# XELAEV_18028947mg, CCT-alpha, Xenopus laevis [A0A1L8G1Y2]

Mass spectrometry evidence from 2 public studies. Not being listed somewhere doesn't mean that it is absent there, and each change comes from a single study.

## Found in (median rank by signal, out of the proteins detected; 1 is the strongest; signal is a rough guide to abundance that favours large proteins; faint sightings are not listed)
- oocytes: #50 of 5100 (1 study)
- D11 blastomere: #190 of 430 (1 study)

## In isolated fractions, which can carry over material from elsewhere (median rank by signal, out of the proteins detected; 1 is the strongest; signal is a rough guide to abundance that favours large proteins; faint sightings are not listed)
- D11 blastomere, aspirated subcellular portion: #130 of 1200 (1 study)